# PC O-18:0_2:0

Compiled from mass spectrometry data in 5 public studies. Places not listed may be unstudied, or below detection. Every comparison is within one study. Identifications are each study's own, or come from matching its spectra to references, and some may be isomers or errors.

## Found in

blood plasma (Homo sapiens) [2 studies]
blood (Homo sapiens) [1 study]
HEK293 cells (Homo sapiens) [1 study]
brain (Mus musculus) [1 study]
cortex (Mus musculus) [1 study]